# Zea mays LOC100383416 Chaperone protein ClpC1 chloroplastic

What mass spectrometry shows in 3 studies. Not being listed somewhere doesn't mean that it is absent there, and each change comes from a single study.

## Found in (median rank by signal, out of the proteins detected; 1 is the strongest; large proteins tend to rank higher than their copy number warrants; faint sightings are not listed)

• leaf: no. 520 of 1500 (3 studies, 210 to 700)

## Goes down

• PEG osmotic stress vs control in tolerant line [leaves of popcorn maize seedlings of the osmotic-tolerant inbred line 1824-2]: 2.7-fold (n=3)
• PEG osmotic stress vs control in sensitive line [leaves of popcorn maize seedlings of the osmotic-sensitive inbred line 1877-3]: quantified only in Sensitive control (n=3)